Title: Os11g0455800 (Serine hydroxymethyltransferase), Oryza sativa [A0A0P0Y248]

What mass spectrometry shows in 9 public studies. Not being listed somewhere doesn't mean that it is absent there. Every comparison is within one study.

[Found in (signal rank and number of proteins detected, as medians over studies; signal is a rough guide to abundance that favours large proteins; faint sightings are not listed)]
* shoot (Oryza sativa with Rhizoctonia solani); #76 of 4300 (1 study)
* shoot; #88 of 4300 (1 study)
* leaf; #180 of 7500 (5 studies, 170 to 980)
* seedling; #170 of 4200 (1 study)
* seed; #590 of 6000 (1 study)
* leaf (Oryza sativa with Schizotetranychus oryzae); #210 of 510 (1 study)

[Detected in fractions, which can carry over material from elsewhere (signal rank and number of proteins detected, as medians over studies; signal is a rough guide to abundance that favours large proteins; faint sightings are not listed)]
* leaf, plasma membrane; #160 of 2000 (1 study)
* leaf sheath, plasma membrane; #250 of 1900 (1 study)
* etiolated seedling, plasma membrane; #290 of 1500 (1 study)
* shoot, extracellular vesicles; #500 of 3900 (1 study)
* mature grain, starch granules; #360 of 1200 (1 study)
* shoot, extracellular vesicles (Oryza sativa with Rhizoctonia solani); #610 of 3300 (1 study)

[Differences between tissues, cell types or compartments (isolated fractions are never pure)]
* seed vs leaf [Oryza sativa]: 2.5-fold lower (n=3)